Mus musculus Sphk1 Sphingosine kinase 1

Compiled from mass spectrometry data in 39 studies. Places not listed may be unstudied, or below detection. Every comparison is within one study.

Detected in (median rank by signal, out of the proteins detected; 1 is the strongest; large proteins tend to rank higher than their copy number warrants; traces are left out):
* reticulocytes — no. 1300 of 2000 (1 study)
* paw skin — no. 3100 of 6900 (2 studies, 2800 to 3300)
* pericytes — no. 2700 of 5000 (1 study)
* bone marrow — no. 3500 of 7600 (2 studies, 3400 to 3600)
* spleen — no. 3800 of 8200 (6 studies, 2500 to 5800)
* circle of Willis — no. 2700 of 4000 (1 study)
* CD8+ T cells — no. 3800 of 7700 (1 study)
* pancreatic epithelial cells — no. 3300 of 5400 (1 study)
* lung — no. 4300 of 8200 (4 studies, 3000 to 5700)
* lung fibroblasts — no. 4200 of 7100 (1 study)
* pancreatic cancer cells — no. 4400 of 7100 (1 study)
* spinal cord stem cell cultures — no. 4700 of 7700 (1 study)
* retina — no. 4700 of 7300 (1 study)
* embryonic fibroblasts — no. 4600 of 6900 (5 studies, 3600 to 6100)
* liver — no. 4900 of 7400 (2 studies, 4800 to 5000)
* spermatogonia — no. 5000 of 7300 (1 study)

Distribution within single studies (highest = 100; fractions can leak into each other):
* paw skin 100, dorsal spinal cord 14, dorsal root ganglion 11

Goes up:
* brain of C57BL/6J mice | 4 weeks vs 1 week of age | 1.5× (n=9)
* mouse EPP2 pancreatic cancer cells with doxycycline-induced Cas9 | Ctu1 knockout vs control, both DMSO | 1.8× (n=5)
* mouse EPP2 pancreatic cancer cells with doxycycline-induced Cas9 | Elp3 knockout vs control, both DMSO | 2× (n=5)
* mouse EPP2 pancreatic cancer cells with doxycycline-induced Cas9 | Ctu1 knockout vs control, both with 50 nM rapamycin | 2.8× (n=5)
* mouse EPP2 pancreatic cancer cells with doxycycline-induced Cas9 | Elp3 knockout vs control, both with 50 nM rapamycin | 2.9× (n=5); this study has 2 more such comparisons
* medium conditioned for 24 h by gonadal white adipose tissue adipocytes from high-fat-diet-fed mice | medium from Atg7 knockout adipocytes vs medium from wild type adipocytes, both on high-fat diet | 2.2× (n=4)
* mouse Hepa1-6 hepatoma cells | 6-AN/Cys@ZIF-8 (24 h) vs untreated | quantified only in 6-AN/Cys@ZIF-8 (n=4)
* kidney of adult male C57BL/6 mice | sepsis-associated acute kidney injury vs sepsis without kidney injury, both 24 h after LPS | 8.4× (n=6)
* kidney of male mice | ischemia-reperfusion injury vs sham, both on control diet | 3.4× (n=3)
* kidney of male mice | ischemia-reperfusion injury vs sham, both on methionine-deprived diet | 2.1× (n=3)
* Lin-negative leukemia stem cells sorted from spleens of leukemic mice | Slc6a6 (TauT) knockout vs wild type | 1.8× (n=5)
* quiescent primary lung fibroblasts from mice, grown to confluence in culture | 450 mOsm/l medium vs 350 mOsm/l control, both at 37 °C | 1.4× (n=2)
* matrix vesicles isolated from extracellular matrix of MC3T3-E1 mouse osteoblast cultures | day 21 vs day 7 of osteogenic differentiation | 3.6× (n=3)
* pancreas of mice | cerulein-induced acute pancreatitis vs sham | 3.6× (n=6)

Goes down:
* livers of adult female mice after 24 h fasting | hepatocyte Tsc1 knockout with RagA GTP vs wild type | 1.3× (n=4)
* spleen of C57BL/6J mice | 4 weeks vs 1 week of age | 2× (n=10)
* spleen of C57BL/6J mice | 8 weeks vs 4 weeks of age | 1.9× (n=10)

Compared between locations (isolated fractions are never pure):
* extracellular vesicles from mouse 4T1 breast cancer cells | MoVes vs large EVs | 2× lower (n=3)

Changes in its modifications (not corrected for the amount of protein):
* S225 phosphorylation (Q8CI15): ULK1/ULK2 double knockout mouse embryonic fibroblasts | HBSS starvation (1 h) vs fed DMEM, in ULK1-re-expressing cells | 2.2× lower (n=5)
* S225 phosphorylation (Q8CI15): quiescent primary lung fibroblasts from mice, grown to confluence in culture | 450 mOsm/l medium vs 350 mOsm/l control, both at 37 °C | 2.2× higher (n=2)
* S225 phosphorylation (Q8CI15): mouse NMuMG mammary epithelial cells stably expressing the indicated construct | Fgfr2 lacking exon 18 fused to Bicc1 vs full-length Fgfr2 fused to Bicc1 | 2.1× lower (n=3)